B4DRL5 cDNA FLJ60834, highly similar to Engulfment and cell motility protein 2 (CED-12 homolog A), Homo sapiens

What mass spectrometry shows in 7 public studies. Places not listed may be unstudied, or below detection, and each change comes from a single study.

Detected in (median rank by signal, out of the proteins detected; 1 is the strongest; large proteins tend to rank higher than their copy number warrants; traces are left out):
T24 cells: #1700 of 5700 (1 study)
craniopharyngioma: #1600 of 5300 (1 study)
gingival fibroblasts (Homo sapiens with Human alphaherpesvirus 1): #2600 of 5200 (1 study)
coronary artery smooth muscle cells: #2200 of 3600 (2 studies)
THP-1 cells: #3100 of 4800 (1 study)

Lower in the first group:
surface proteins of human monocyte-derived macrophages differentiated in culture from CD14+ blood monocytes | interferon gamma (M1 polarisation) vs M-CSF-only control | 1.6-fold (n=2)
surface proteins of human monocyte-derived macrophages differentiated in culture from CD14+ blood monocytes | interleukin-4 (M2a polarisation) vs M-CSF-only control | 1.8-fold (n=2)